## NDA2 (thylakoid NADH dehydrogenase___(1 of 3) K17871 - NADH:ubiquinone reductase (non-electrogenic) (ndh1)), Chlamydomonas reinhardtii

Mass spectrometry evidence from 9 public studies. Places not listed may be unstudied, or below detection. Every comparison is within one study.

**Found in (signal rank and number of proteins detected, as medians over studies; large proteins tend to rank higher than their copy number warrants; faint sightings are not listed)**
cultured cells	no. 790 of 2400 (6 studies, 420 to 1200)

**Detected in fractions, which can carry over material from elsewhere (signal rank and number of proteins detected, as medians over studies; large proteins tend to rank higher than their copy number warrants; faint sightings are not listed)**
cultured cells, thylakoid membranes	no. 180 of 1300 (1 study)

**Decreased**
high light for 24 h vs normal light [Chlamydomonas reinhardtii cells grown photoautotrophically in TP medium (strains CC-124, CC-125 and CC-4375 IFT46::YFP)]: 1.7-fold (n=12)

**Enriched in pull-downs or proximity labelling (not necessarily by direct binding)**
HA-tagged uL5 pull-down (chloramphenicol) vs untagged control pull-down [anti-HA pull-downs from Chlamydomonas reinhardtii cells]: 9.5-fold (n=3)
VIPP1-TurboID pull-down vs mCherry-TurboID, both after 2 mM H2O2 for 4 h, with added biotin [streptavidin pull-downs of biotinylated proteins from Chlamydomonas reinhardtii UVM4 cells]: 2.3-fold (n=3)
VIPP2-TurboID pull-down vs mCherry-TurboID, both after 2 mM H2O2 for 4 h, with added biotin [streptavidin pull-downs of biotinylated proteins from Chlamydomonas reinhardtii UVM4 cells]: 2.1-fold (n=3)

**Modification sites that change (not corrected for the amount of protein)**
S67 phosphorylation (CHLRE_19g750547v5): high light for 24 h vs normal light [Chlamydomonas reinhardtii cells grown photoautotrophically in TP medium (strains CC-124, CC-125 and CC-4375 IFT46::YFP)]: 1.9-fold lower (n=12)